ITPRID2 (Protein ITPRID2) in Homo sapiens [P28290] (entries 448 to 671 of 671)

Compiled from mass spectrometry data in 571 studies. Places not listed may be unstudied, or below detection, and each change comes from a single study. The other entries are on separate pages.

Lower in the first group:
• normal human epidermal keratinocytes cultured from neonatal foreskin | Q-VD-OPh vs DMSO vehicle | 8.2-fold (n=3)
• esophageal biopsies from humans | Barrett's esophagus vs normal esophagus | 12-fold (n=5)
• human HCT116 cells with auxin-inducible degron-tagged UPF1 | auxin-induced UPF1 depletion (24 h) vs DMSO | 1.6-fold (n=4)
• human HEK293T cells | chronic heat stress 39 °C for 4 days vs 37 °C, Hsp90α knockout | 2.2-fold (n=3)
• human HEK293T cells | chronic heat stress 39 °C for 4 days vs 37 °C, Hsp90β knockout | 1.5-fold (n=3)
• human HEK293T cells | cysteine-free medium vs complete medium (24 h) | 1.6-fold (n=4)
• human HEK293T cells | MG132 vs DMSO in cysteine-free medium | 1.9-fold (n=4)
• human embryonic stem cell-derived skeletal muscle myotubes (GENEA016 line) differentiated in culture | testosterone, follistatin and myokine cocktail combined vs untreated | 2.3-fold (n=3)
• human HFFF-TERT telomerase-immortalised foreskin fibroblasts | MVA infection with cytosine arabinoside (18 h) vs mock-infected | 1.3-fold (n=2)
• human HT29 colorectal cancer cells | PHD2 and GSTP1 double knockout vs control | 2-fold (n=3)
• human hTERT RPE-1 retinal pigment epithelial cells | ionizing radiation-induced senescence vs proliferating cells | 1.6-fold (n=4)
• human induced pluripotent stem cells 201B7 vs human dermal fibroblasts HDF1388 in culture | iPSC 201B7 vs parental dermal fibroblasts | quantified only in Fibroblasts (n=3)
• laser-microdissected inner epidermis (excluding stratum corneum) of human skin biopsies | lesional vs non-lesional skin of psoriasis patients | 1.5-fold (n=8)
• laser-microdissected inner epidermis (excluding stratum corneum) of human skin biopsies | lesional psoriasis skin vs healthy control skin | 1.9-fold (n=8)
• human K029A melanoma cells | pitavastatin plus GGPP vs pitavastatin alone, in BRAF-inhibitor resistant cells | 1.3-fold (n=3)
• immortalized human KM155C25 skeletal muscle satellite cells | differentiation day 4 (96 h) vs proliferating myoblasts (day -1) | 1.4-fold (n=3)
• liver tissue from patients with hepatocellular carcinoma | hepatocellular carcinoma tumor vs adjacent non-tumor tissue | 2.4-fold (n=124)
• fresh-frozen tumour tissue from patients with liver or bile duct cancers | hepatocellular carcinoma vs intrahepatic cholangiocarcinoma on normal liver | 3-fold (n=6)
• human MCF7 breast cancer cells | fulvestrant (15 days) vs untreated | 12-fold (n=3)
• human MDA-MB-435 cells | CPYPP (10 µM, 24 h) vs untreated | 1.7-fold (n=2)
• human MHH-ES-1 Ewing sarcoma cells with doxycycline-inducible EWSR1-FLI1 shRNA | doxycycline-induced EWSR1-FLI1 knockdown vs untreated | 4.9-fold (n=3)
• primary human myotubes differentiated in culture from skeletal muscle myoblasts in serum-free medium | IGF1 supplementation vs none, day 8 of differentiation | 1.6-fold (n=4)
• human NB1 neuroblastoma cells | ALKAL2 with lorlatinib vs ALKAL2 alone, 24 h | 1.4-fold (n=2)
• human OCI-Ly18 diffuse large B cell lymphoma cells | EZH2 inhibitor vs DMSO | 2.2-fold (n=4)
• human PANC-1 pancreatic cancer cells | RMC-7977 (168 h) vs DMSO | 1.5-fold (n=3)
• human RD embryonal rhabdomyosarcoma cells | STAU1 knockdown vs control | 1.9-fold (n=3)
• human ReNcell neural stem cells differentiated into neurons | day 18 vs day 0 of neuronal induction, 3D culture | 1.5-fold (n=2)

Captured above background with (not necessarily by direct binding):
• RIME pull-downs from human 42D enzalutamide-resistant prostate cancer cells | ARNTL pull-down vs IgG, enzalutamide-resistant 42D cells | 2.4-fold (n=4)
• anti-V5 pull-downs from human COV318 ovarian cancer cells | V5-CT45 pull-down vs V5 alone | 2.6-fold (n=3)
• streptavidin pull-downs from human cells expressing miniTurbo-OPTN-GFP | biotin labeling vs no biotin, both after bafilomycin A1 pretreatment | 14-fold (n=4)
• streptavidin pull-downs of biotinylated proteins from fixed human cultured cells | 45S rRNA FISH+ labeling vs control | 6.1-fold (n=3)
• streptavidin pull-downs of BioID-labelled proteins from human Flp-In T-REx 293 cells | PIH1D1 BioID vs EGFP BioID, with FBS | 2.3-fold (n=3)
• streptavidin pull-downs of BioID-labelled proteins from human Flp-In T-REx 293 cells | PIH1D1 BioID vs EGFP BioID, starvation | 2.4-fold (n=3)
• biotinylated DNA pull-downs from nuclear extracts of human glioblastoma stem cells | IQGAP3 promoter region 1 DNA pull-down vs control pull-down | 32-fold (n=2)
• biotinylated DNA pull-downs from nuclear extracts of human glioblastoma stem cells | IQGAP3 promoter region 2 DNA pull-down vs control pull-down | 32-fold (n=2)
• immunoprecipitates from DSP-crosslinked human HCT116 cells | anti-Protrudin immunoprecipitation vs no-antibody control | 2.1-fold (n=3)
• anti-GFP pull-downs from human HCT116 cells | TSR1-GFP pull-down vs untagged control | 6.8-fold (n=3)
• streptavidin pull-downs from human HCT116 cells | RPN11-biotin pull-down vs untagged wild-type control, not crosslinked | 2.2-fold (n=2)
• anti-FLAG pull-downs from human HEK-293 cells | MAGOH-Δ37 pull-down vs anti-FLAG control | 2.3-fold (n=3)
• pull-downs from the nuclear fraction of DSP-crosslinked human HEK293-F cells | anti-CCT3 IP vs mock IgG IP, nuclear fraction | quantified only in nucleus CCT3 (n=4)
• Strep-Tactin pull-downs from human HEK293T cell lysate | H1.2 pull-down vs empty beads | quantified only in H1.2 (n=3)
• RIME pull-downs from human LNCaP prostate cancer cells | ARNTL pull-down vs IgG, cells in FBS | 3.7-fold (n=4)
• RIME pull-downs from human LNCaP prostate cancer cells | ARNTL pull-down vs IgG, cells treated with enzalutamide for 48 h | 3-fold (n=4)
• streptavidin pull-downs of biotinylated proteins from human MRC-5/hTERT lung fibroblasts expressing TurboID fusions | IFNAR2-TurboID vs Lyn11-GFP-TurboID, both with IFN-α2 for 20 min | quantified only in IFNAR2 20 min (n=3)
• streptavidin pull-downs of biotinylated proteins from human MRC-5/hTERT lung fibroblasts expressing TurboID fusions | IFNAR2-TurboID vs Lyn11-GFP-TurboID, both with IFN-α2 for 60 min | 5.8-fold (n=3)
• anti-V5 pull-downs from human OVCAR5 ovarian cancer cells | V5-CT45 pull-down vs V5 alone | 13-fold (n=3)
• anti-telomere-factor ChIP pull-downs of crosslinked chromatin from human U2OS cells | TRF2 ChIP vs IgG ChIP | 60-fold (n=4)
• anti-TRF2 ChIP from crosslinked human U2OS cells vs anti-IgG ChIP from crosslinked human U2OS cells | TRF2 ChIP vs IgG ChIP | 55-fold (n=4)
• APEX2 proximity-labelling streptavidin pull-downs from human U2OS Flp-In T-REx cells expressing mitochondria-anchored FRB-FIS1 | APEX2-ULK1-K46I vs APEX2 alone, both tethered to mitochondria | 3.1-fold (n=3)

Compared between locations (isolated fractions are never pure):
• Homo sapiens A549 cells | late vs early endosomes, infected without amphotericin B | 2.4-fold lower (n=3)
• Homo sapiens | foreskin fibroblasts vs H9 embryonic stem cells | 4.2-fold higher (n=3)
• Homo sapiens | foreskin fibroblasts vs HS980 embryonic stem cells | 4-fold higher (n=3)
• Homo sapiens foreskin fibroblasts | nuclear vs cytoplasmic fraction, mock-infected | 2.7-fold higher (n=3)
• Homo sapiens | HCT116 vs HCT15 cells, both with BSA vehicle | 6.2-fold higher (n=6)
• human HEK293T cells expressing cleavable epitope-tagged REEP5 | microsomes vs cell lysate | 2-fold higher (n=3)
• human HEK293T cells expressing cleavable epitope-tagged SEC61b | microsomes vs cell lysate | 1.7-fold higher (n=3)
• Homo sapiens | hepatic stellate cells vs hepatocytes | 4.2-fold lower (n=3)
• Homo sapiens | HT-29 cells vs iPSCs | 3.3-fold higher (n=3)
• Homo sapiens | HUVECs vs iPSCs | 10-fold higher (n=3)
• human neural stem cells | nucleus vs whole cell input | 5.5-fold higher (n=4)
• human neural stem cells | nucleus vs cytosol | 6.1-fold higher (n=4)
• Homo sapiens | islets vs exocrine tissue, non-pregnant | 4.1-fold lower (n=6)
• Homo sapiens | RKO cells vs iPSCs | 3-fold higher (n=3)

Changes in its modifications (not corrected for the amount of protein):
• S1053 phosphorylation (P28290): human cardiac myocytes (HCM) in culture | 10% serum (10 min) vs untreated | 5.7-fold lower (n=4)
• S1053 phosphorylation (P28290): human PANC-1 pancreatic carcinoma cells | vvDD-IL2 vaccinia virus infection vs mock | 1.7-fold higher (n=4)
• S1055 phosphorylation (P28290): differentiated human SGBS adipocytes at day 12 | 2 µM rosiglitazone vs solvent control | 1.7-fold higher (n=4)
• S1060 phosphorylation (P28290): human OVCAR5 ovarian cancer cells | cisplatin for 24 h vs untreated, V5 control cells | 2.1-fold higher (n=4)
• S1060 phosphorylation (P28290): human PANC-1 pancreatic carcinoma cells | vvDD-IL2 vaccinia virus infection vs mock | 1.4-fold higher (n=4)
• S1060 phosphorylation (P28290): differentiated human SGBS adipocytes at day 12 vs human SGBS preadipocytes | differentiated adipocytes (solvent) vs preadipocytes | 3.1-fold higher (n=4)
• S1063 phosphorylation (P28290): differentiated human SGBS adipocytes at day 12 | 2 µM rosiglitazone vs solvent control | quantified only in solvent (n=4)
• S1063 phosphorylation (P28290): differentiated human SGBS adipocytes at day 12 vs human SGBS preadipocytes | differentiated adipocytes (solvent) vs preadipocytes | quantified only in solvent (n=4)
• S1063 phosphorylation (P28290): human SW837 colorectal cancer cells | MRTX1257 (72 h) vs DMSO | 1.7-fold higher (n=4)
• S1131 phosphorylation (P28290): human OVCAR5 ovarian cancer cells | cisplatin for 24 h vs untreated, V5-CT45 cells | 1.9-fold higher (n=4)
• S1134 phosphorylation (P28290): human HaCaT cells | 10% serum (10 min) vs untreated | 59-fold higher (n=4)
• S1134 phosphorylation (P28290): orthotopic xenograft tumours of human HPAF-II pancreatic cancer cells in NSG mice | ETC-159 (56 h) vs vehicle | 2-fold higher (n=5)
• S1152 phosphorylation (P28290): human DLD-1 cells | 10% serum (10 min) vs untreated | 4.9-fold higher (n=4)
• S1152 phosphorylation (P28290): human HepG2 cells | 10% serum (10 min) vs untreated | 3.8-fold higher (n=4)
• S1152 phosphorylation (P28290): human OVCAR5 ovarian cancer cells | cisplatin for 24 h vs untreated, V5-CT45 cells | 5.6-fold higher (n=4)
• S1161 phosphorylation (P28290): human BT-474 cells | 10% serum (10 min) vs untreated | 2.1-fold higher (n=4)
• S1161 phosphorylation (P28290): human OVCAR5 ovarian cancer cells | cisplatin for 24 h vs untreated, V5-CT45 cells | 1.9-fold higher (n=4)
• S1161 phosphorylation (P28290): human skin-derived mast cells cultured from skin | SCF (8 min) vs untreated | 1.9-fold higher (n=3)
• S1161 phosphorylation (P28290): human skin-derived mast cells cultured from skin | SCF (30 min) vs untreated | 2.2-fold higher (n=3)
• S1161 phosphorylation (P28290): human skin-derived mast cells cultured from foreskin tissue | SCF (8 min) vs untreated | 1.9-fold higher (n=3)
• S1161 phosphorylation (P28290): human skin-derived mast cells cultured from foreskin tissue | SCF (30 min) vs untreated | 2.2-fold higher (n=3)
• S1165 phosphorylation (P28290): human OVCAR5 ovarian cancer cells | cisplatin for 24 h vs untreated, V5 control cells | 4.8-fold higher (n=4)
• S1165 phosphorylation (P28290): human OVCAR5 ovarian cancer cells | cisplatin for 24 h vs untreated, V5-CT45 cells | 7.3-fold higher (n=4)
• S1165 phosphorylation (P28290): orthotopic xenograft tumours of human HPAF-II pancreatic cancer cells in NSG mice | ETC-159 (56 h) vs vehicle | 1.6-fold higher (n=5)
• S1174 phosphorylation (P28290): washed blood platelets from healthy adult volunteers | CRP-XL (10 µg/ml, 5 min) vs resting | 1.4-fold lower (n=5)
• S1174 phosphorylation (P28290): human OVCAR5 ovarian cancer cells | cisplatin for 24 h vs untreated, V5-CT45 cells | 5-fold higher (n=4)
• S153 phosphorylation (P28290): human A549 cells | HBSS starvation (1 h) vs fed DMEM | 3.6-fold lower (n=6)
• S153 phosphorylation (P28290): human BL-2 Burkitt lymphoma cells | 30 min anti-IgM stimulation vs unstimulated, both with DMSO solvent | 4-fold lower (n=2)
• S153 phosphorylation (P28290): human PANC-1 pancreatic carcinoma cells | vvDD-IL2 vaccinia virus infection vs mock | 2.7-fold higher (n=4)
• S153 and/or S156 phosphorylation (P28290): human retinal pigment epithelial cells | USP7 inhibitor (2 h) vs untreated | 1.5-fold lower (n=3)
• S153 and/or S156 phosphorylation (P28290): human retinal pigment epithelial cells | okadaic acid vs untreated | 2.8-fold lower (n=3)
• S156 phosphorylation (P28290): human PANC-1 pancreatic carcinoma cells | vvDD-IL2 vaccinia virus infection vs mock | 2-fold higher (n=4)
• S159 phosphorylation (P28290): human PANC-1 pancreatic carcinoma cells | vvDD-IL2 vaccinia virus infection vs mock | 1.5-fold higher (n=4)
• S209 phosphorylation (P28290): human HaCaT cells | 10% serum (10 min) vs untreated | 8.9-fold lower (n=4)
• S209 phosphorylation (P28290): human ML-1 cells | 10% serum (10 min) vs untreated | 2.2-fold lower (n=4)
• S270 phosphorylation (P28290): human A549 cells | HBSS starvation (1 h) vs fed DMEM | 2.6-fold higher (n=6)
• S270 phosphorylation (P28290): human cardiac myocytes (HCM) in culture | 10% serum (10 min) vs untreated | 1.6-fold lower (n=4)
• S270 phosphorylation (P28290): human DLD-1 cells | 10% serum (10 min) vs untreated | 1.7-fold lower (n=4)
• S270 phosphorylation (P28290): human HCT116 cells | Salmonella infection (30 min) vs uninfected | 1.8-fold higher (n=3)
• S270 phosphorylation (P28290): human ML-1 cells | 10% serum (10 min) vs untreated | 2.3-fold lower (n=4)
• S270 phosphorylation (P28290): human retinal pigment epithelial cells | okadaic acid vs untreated | 1.6-fold lower (n=3)
• S270 phosphorylation (P28290): human skin-derived mast cells cultured from skin | SCF (30 min) vs untreated | 1.7-fold lower (n=3)
• S270 phosphorylation (P28290): human skin-derived mast cells cultured from foreskin tissue | SCF (30 min) vs untreated | 1.7-fold lower (n=3)
• S273 phosphorylation (P28290): human HCT116 cells | Salmonella infection for 2 h vs 30 min | 1.7-fold lower (n=3)
• S273 phosphorylation (P28290): human ML-1 cells | 10% serum (10 min) vs untreated | 8-fold lower (n=4)
• S276 phosphorylation (P28290): human cardiac myocytes (HCM) in culture | 10% serum (10 min) vs untreated | 2.2-fold higher (n=4)
• S316 phosphorylation (P28290): human NCI-H358 lung cancer cells | MRTX1257 (24 h) vs DMSO | 1.5-fold lower (n=4)
• S316 phosphorylation (P28290): human PANC-1 pancreatic carcinoma cells | vvDD-IL2 vaccinia virus infection vs mock | 1.5-fold higher (n=4)
• S316 phosphorylation (P28290): human retinal pigment epithelial cells | USP7 inhibitor (2 h) vs untreated | 3.4-fold higher (n=3)
• S316 phosphorylation (P28290): human retinal pigment epithelial cells | USP7 inhibitor (4 h) vs untreated | 4.2-fold higher (n=2)
• S316 phosphorylation (P28290): human retinal pigment epithelial cells | okadaic acid vs untreated | 2.7-fold higher (n=3)
• S318 phosphorylation (P28290): human 59M ovarian cancer cells | CT45 siRNA vs control siRNA, carboplatin | 2.2-fold lower (n=4)
• S318 phosphorylation (P28290): human NCI-H358 lung cancer cells | MRTX1257 (24 h) vs DMSO | 1.3-fold lower (n=4)
• S318 phosphorylation (P28290): human PANC-1 pancreatic carcinoma cells | vvDD-IL2 vaccinia virus infection vs mock | 1.6-fold higher (n=4)
• S318 phosphorylation (P28290): human retinal pigment epithelial cells | USP7 inhibitor (2 h) vs untreated | 3.3-fold higher (n=3)
• S318 phosphorylation (P28290): human retinal pigment epithelial cells | USP7 inhibitor (4 h) vs untreated | 4.2-fold higher (n=2)
• S318 phosphorylation (P28290): human retinal pigment epithelial cells | okadaic acid vs untreated | 2.4-fold higher (n=3)
• S318 phosphorylation (P28290): human RPE1 epithelial cells | DYRK1B-SFB overexpression (doxycycline, 36 h) vs DYRK1B control line | 1.5-fold higher (n=2)
• S320 phosphorylation (P28290): human RPE1 epithelial cells | DYRK1B-SFB overexpression (doxycycline, 36 h) vs DYRK1B control line | 1.3-fold higher (n=2)
• S330 phosphorylation (P28290): human BT-474 cells | 10% serum (10 min) vs untreated | 2.2-fold lower (n=4)
• S330 phosphorylation (P28290): human cardiac myocytes (HCM) in culture | 10% serum (10 min) vs untreated | 2.2-fold lower (n=4)
• S330 phosphorylation (P28290): human DLD-1 cells | 10% serum (10 min) vs untreated | 1.9-fold lower (n=4)
• S330 phosphorylation (P28290): human HaCaT cells | 10% serum (10 min) vs untreated | 1.9-fold lower (n=4)
• S330 phosphorylation (P28290): human ML-1 cells | 10% serum (10 min) vs untreated | 2.4-fold lower (n=4)
• S330 phosphorylation (P28290): human retinal pigment epithelial cells | USP7 inhibitor (4 h) vs untreated | 1.4-fold higher (n=2)
• S330 phosphorylation (P28290): human retinal pigment epithelial cells | okadaic acid vs untreated | 3.3-fold higher (n=3)
• S352 phosphorylation (P28290): human A549 cells | HBSS starvation (1 h) vs fed DMEM | 3-fold higher (n=6)
• S352 phosphorylation (P28290): human DLD-1 cells | 10% serum (10 min) vs untreated | 2.5-fold lower (n=4)
• S352 phosphorylation (P28290): human HaCaT cells | 10% serum (10 min) vs untreated | 2.4-fold higher (n=4)
• S352 phosphorylation (P28290): human ML-1 cells | 10% serum (10 min) vs untreated | 2.8-fold higher (n=4)
• S352 phosphorylation (P28290): human retinal pigment epithelial cells | USP7 inhibitor (4 h) vs untreated | 1.6-fold lower (n=2)
• S352 phosphorylation (P28290): differentiated human SGBS adipocytes at day 12 | 2 µM rosiglitazone vs solvent control | 5.9-fold higher (n=4)
• S353 phosphorylation (P28290): human cardiac myocytes (HCM) in culture | 10% serum (10 min) vs untreated | 19-fold lower (n=4)
• S354 phosphorylation (P28290): human A549 cells | HBSS starvation (1 h) vs fed DMEM | 3.2-fold higher (n=6)
• S427 phosphorylation (P28290): human 59M ovarian cancer cells | CT45 siRNA vs control siRNA, carboplatin | 2.1-fold higher (n=4)
• S437 phosphorylation (P28290): human OVCAR5 ovarian cancer cells | cisplatin for 24 h vs untreated, V5 control cells | 3.3-fold lower (n=4)
• S591 phosphorylation (P28290): human A549 cells | HBSS starvation (1 h) vs fed DMEM | 2.7-fold higher (n=6)
• S593 phosphorylation (P28290): human PANC-1 pancreatic carcinoma cells | vvDD-IL2 vaccinia virus infection vs mock | 1.6-fold lower (n=4)
• S641 phosphorylation (P28290): human A549 cells | HBSS starvation (1 h) vs fed DMEM | 3-fold higher (n=6)
• S641 phosphorylation (P28290): human PANC-1 pancreatic carcinoma cells | vvDD-IL2 vaccinia virus infection vs mock | 1.5-fold lower (n=4)
• S641 phosphorylation (P28290): human retinal pigment epithelial cells | USP7 inhibitor (2 h) vs untreated | 1.7-fold lower (n=3)
• S641 phosphorylation (P28290): human retinal pigment epithelial cells | USP7 inhibitor (4 h) vs untreated | 2-fold lower (n=2)
• S641 phosphorylation (P28290): human retinal pigment epithelial cells | okadaic acid vs untreated | 1.9-fold lower (n=3)
• S644 phosphorylation (P28290): human OVCAR-8 ovarian cancer cells | brigatinib (2.5 µM, 1 h) vs untreated | 2.2-fold lower (n=3)
• S644 phosphorylation (P28290): human OVCAR-8 ovarian cancer cells | brigatinib (2.5 µM, 24 h) vs untreated | 3-fold lower (n=3)
• S644 phosphorylation (P28290): human PANC-1 pancreatic carcinoma cells | vvDD-IL2 vaccinia virus infection vs mock | 1.5-fold lower (n=4)
• S644 phosphorylation (P28290): human retinal pigment epithelial cells | USP7 inhibitor (2 h) vs untreated | 1.4-fold lower (n=3)
• S644 phosphorylation (P28290): human retinal pigment epithelial cells | USP7 inhibitor (4 h) vs untreated | 1.6-fold lower (n=2)
• S644 phosphorylation (P28290): human retinal pigment epithelial cells | okadaic acid vs untreated | 1.6-fold lower (n=3)
• S650 phosphorylation (P28290): human OVCAR5 ovarian cancer cells | cisplatin for 24 h vs untreated, V5-CT45 cells | 6.8-fold higher (n=4)
• S665 phosphorylation (P28290): human HCT116 cells | Salmonella infection (30 min) vs uninfected | 2.5-fold higher (n=3)
• S665 phosphorylation (P28290): human HCT116 cells | Salmonella infection for 2 h vs 30 min | 2.4-fold lower (n=3)
• S665 phosphorylation (P28290): human OVCAR5 ovarian cancer cells | cisplatin for 24 h vs untreated, V5-CT45 cells | 2.2-fold lower (n=4)
• S665 phosphorylation (P28290): human OVCAR-8 ovarian cancer cells | brigatinib (2.5 µM, 24 h) vs untreated | 2.2-fold lower (n=3)
• S665 phosphorylation (P28290): human PANC-1 pancreatic carcinoma cells | vvDD-IL2 vaccinia virus infection vs mock | 2-fold lower (n=4)
• S665 phosphorylation (P28290): human retinal pigment epithelial cells | USP7 inhibitor (2 h) vs untreated | 1.5-fold lower (n=3)
• S665 phosphorylation (P28290): human retinal pigment epithelial cells | USP7 inhibitor (4 h) vs untreated | 1.5-fold lower (n=2)
• S668 phosphorylation (P28290): human A549 cells | HBSS starvation (1 h) vs fed DMEM | 2.3-fold higher (n=6)
• S668 phosphorylation (P28290): washed blood platelets from healthy adult volunteers | CRP-XL (10 µg/ml, 5 min) vs resting | 2.1-fold higher (n=5)
• S668 phosphorylation (P28290): human coronary artery endothelial cells in culture | VEGFA (25 ng/ml, 15 min) vs untreated | 3.1-fold lower (n=4)
• S668 phosphorylation (P28290): human HCT116 cells | Salmonella infection (30 min) vs uninfected | 2.2-fold higher (n=3)
• S668 phosphorylation (P28290): human HCT116 cells | Salmonella infection for 2 h vs 30 min | 2.3-fold lower (n=3)
• S668 phosphorylation (P28290): human OVCAR5 ovarian cancer cells | cisplatin for 24 h vs untreated, V5 control cells | 1.6-fold lower (n=4)
• S668 phosphorylation (P28290): human OVCAR5 ovarian cancer cells | cisplatin for 24 h vs untreated, V5-CT45 cells | 2.8-fold lower (n=4)
• S668 phosphorylation (P28290): human PANC-1 pancreatic carcinoma cells | vvDD-IL2 vaccinia virus infection vs mock | 2.4-fold lower (n=4)
• S668 phosphorylation (P28290): human retinal pigment epithelial cells | USP7 inhibitor (2 h) vs untreated | 1.6-fold lower (n=3)
• S668 phosphorylation (P28290): human retinal pigment epithelial cells | USP7 inhibitor (4 h) vs untreated | 1.7-fold lower (n=2)
• S668 phosphorylation (P28290): differentiated human SGBS adipocytes at day 12 | 2 µM rosiglitazone vs solvent control | 4.7-fold higher (n=4)
• S668 phosphorylation (P28290): differentiated human SGBS adipocytes at day 12 vs human SGBS preadipocytes | differentiated adipocytes (solvent) vs preadipocytes | 2-fold lower (n=4)
• S668 phosphorylation (P28290): human SW-480 colorectal adenocarcinoma cells | LB-100 (4 µM, 12 h) vs untreated | 1.6-fold lower (n=4)
• S704 phosphorylation (P28290): human cardiac myocytes (HCM) in culture | 10% serum (10 min) vs untreated | 3.7-fold lower (n=4)
• S713 phosphorylation (P28290): human PANC-1 pancreatic carcinoma cells | vvDD-IL2 vaccinia virus infection vs mock | 2.6-fold lower (n=4)
• S737 phosphorylation (P28290): human BT-474 cells | 10% serum (10 min) vs untreated | 1.8-fold lower (n=4)
• S737 phosphorylation (P28290): human cardiac myocytes (HCM) in culture | 10% serum (10 min) vs untreated | 1.6-fold lower (n=4)
• S737 phosphorylation (P28290): human HCT116 cells | Salmonella infection (30 min) vs uninfected | 1.5-fold lower (n=3)
• S737 phosphorylation (P28290): human HCT116 cells | Salmonella infection (2 h) vs uninfected | 2.1-fold lower (n=3)
• S737 phosphorylation (P28290): human retinal pigment epithelial cells | USP7 inhibitor (2 h) vs untreated | 1.5-fold lower (n=3)
• S737 phosphorylation (P28290): human retinal pigment epithelial cells | USP7 inhibitor (4 h) vs untreated | 1.8-fold lower (n=2)
• S737 phosphorylation (P28290): human SW-480 colorectal adenocarcinoma cells | LB-100 (4 µM, 12 h) vs untreated | 2.4-fold lower (n=4)
• S739 phosphorylation (P28290): human MCF7 breast cancer cells | long-term oestrogen deprivation (LTED) vs estradiol-supplemented wild type | 2.9-fold lower (n=3)
• S739 phosphorylation (P28290): human retinal pigment epithelial cells | USP7 inhibitor (4 h) vs untreated | 1.7-fold lower (n=2)
• S746 phosphorylation (P28290): human A549 cells | HBSS starvation (1 h) vs fed DMEM | 2.4-fold lower (n=6)
• S746 phosphorylation (P28290): human ACHN kidney cancer cells with RICTOR shRNA vs human ACHN kidney cancer cells with scrambled shRNA | RICTOR shRNA vs scrambled shRNA, both not irradiated | 3.3-fold lower (n=4)
• S746 phosphorylation (P28290): human retinal pigment epithelial cells | USP7 inhibitor (4 h) vs untreated | 1.4-fold higher (n=2)
• S746 phosphorylation (P28290): human retinal pigment epithelial cells | okadaic acid vs untreated | 1.4-fold higher (n=3)
• S746 phosphorylation (P28290): human RPE1 epithelial cells | DYRK1B-SFB overexpression (doxycycline, 36 h) vs DYRK1B control line | 2.2-fold lower (n=2)
• S767 phosphorylation (P28290): human OVCAR5 ovarian cancer cells | cisplatin for 24 h vs untreated, V5-CT45 cells | 2-fold lower (n=4)
• S770 phosphorylation (P28290): human RPE1 epithelial cells | DYRK1B-SFB overexpression (doxycycline, 36 h) vs DYRK1B control line | 1.4-fold lower (n=2)
• S794 phosphorylation (P28290): human retinal pigment epithelial cells | okadaic acid vs untreated | 3.8-fold higher (n=3)
• S803 phosphorylation (P28290): human PANC-1 pancreatic carcinoma cells | vvDD-IL2 vaccinia virus infection vs mock | 1.6-fold lower (n=4)
• S803 phosphorylation (P28290): human pancreatic ductal adenocarcinoma cells | copanlisib (24 h) vs vehicle control (24 h) | 1.7-fold lower (n=3)
• S806 phosphorylation (P28290): human PANC-1 pancreatic carcinoma cells | vvDD-IL2 vaccinia virus infection vs mock | 3.3-fold higher (n=4)
• S92 phosphorylation (P28290): human 5637 bladder cancer cells | hypoxia and glucose deprivation vs normoxia and glucose-replete | 5.3-fold lower (n=3)
• S92 phosphorylation (P28290): human BL-2 Burkitt lymphoma cells | 30 min anti-IgM stimulation vs unstimulated, both with DMSO solvent | 2.3-fold lower (n=2)
• S92 phosphorylation (P28290): human ML-1 cells | 10% serum (10 min) vs untreated | 1.5-fold lower (n=4)
• S92 phosphorylation (P28290): human retinal pigment epithelial cells | okadaic acid vs untreated | 1.5-fold lower (n=3)
• S92 phosphorylation (P28290): differentiated human SGBS adipocytes at day 12 | 2 µM rosiglitazone vs solvent control | 2.6-fold higher (n=4)
• S92 phosphorylation (P28290): human SW-480 colorectal adenocarcinoma cells | LB-100 (4 µM, 12 h) vs untreated | 1.8-fold lower (n=4)
• S92 phosphorylation (P28290): human SW837 colorectal cancer cells | MRTX1257 (24 h) vs DMSO | 1.3-fold lower (n=4)
• S92 phosphorylation (P28290): human T24 bladder cancer cells | hypoxia and glucose deprivation vs normoxia and glucose-replete | 3.5-fold lower (n=3)
• S923 phosphorylation (P28290): human ML-1 cells | 10% serum (10 min) vs untreated | 5.2-fold lower (n=4)
• T1132 phosphorylation (P28290): human OVCAR5 ovarian cancer cells | cisplatin for 24 h vs untreated, V5-CT45 cells | 1.7-fold higher (n=4)
• T1140 phosphorylation (P28290): human HCT116 cells | Salmonella infection (30 min) vs uninfected | 1.8-fold lower (n=3)
• T1140 phosphorylation (P28290): human HCT116 cells | Salmonella infection for 2 h vs 30 min | 1.7-fold higher (n=3)
• T1156 phosphorylation (P28290): human HaCaT cells | 10% serum (10 min) vs untreated | 2.1-fold lower (n=4)
• T1156 phosphorylation (P28290): human HCT116 cells | Salmonella infection (30 min) vs uninfected | 1.6-fold lower (n=3)
• T1156 phosphorylation (P28290): human HCT116 cells | Salmonella infection (2 h) vs uninfected | 1.8-fold lower (n=3)
• T1156 phosphorylation (P28290): human ML-1 cells | 10% serum (10 min) vs untreated | 1.9-fold lower (n=4)
• T1156 phosphorylation (P28290): human OVCAR5 ovarian cancer cells | cisplatin for 24 h vs untreated, V5-CT45 cells | 2.6-fold higher (n=4)
• T1168 phosphorylation (P28290): human OVCAR5 ovarian cancer cells | cisplatin for 24 h vs untreated, V5 control cells | 3.4-fold higher (n=4)
• T1168 phosphorylation (P28290): human OVCAR5 ovarian cancer cells | cisplatin for 24 h vs untreated, V5-CT45 cells | 5.3-fold higher (n=4)
• T1168 phosphorylation (P28290): human SW837 colorectal cancer cells | MRTX1257 (72 h) vs DMSO | 1.7-fold higher (n=4)
• T1168 phosphorylation (P28290): orthotopic xenograft tumours of human HPAF-II pancreatic cancer cells in NSG mice | ETC-159 (56 h) vs vehicle | 1.6-fold higher (n=5)
• T287 phosphorylation (P28290): human DLD-1 cells | 10% serum (10 min) vs untreated | 1.5-fold higher (n=4)
• T442 phosphorylation (P28290): human HCT116 cells | Salmonella infection (2 h) vs uninfected | 1.6-fold higher (n=3)
• T442 phosphorylation (P28290): human SU-DHL-4 cells | additional 10% serum (10 min) vs untreated | 4.5-fold lower (n=4)
• T87 phosphorylation (P28290): human DLD-1 cells | 10% serum (10 min) vs untreated | 6.1-fold lower (n=4)
• T87 phosphorylation (P28290): human HMEC-1 microvascular endothelial cells | cardiac progenitor cell EVs (30 min) vs PBS | 2.1-fold lower (n=3)
• T87 phosphorylation (P28290): human ML-1 cells | 10% serum (10 min) vs untreated | 6.5-fold lower (n=4)
• T87 phosphorylation (P28290): human PANC-1 pancreatic carcinoma cells | vvDD-IL2 vaccinia virus infection vs mock | 2.4-fold lower (n=4)
• T87 phosphorylation (P28290): human RPE1 epithelial cells | DYRK1B-SFB overexpression (doxycycline, 36 h) vs DYRK1B control line | 1.7-fold lower (n=2)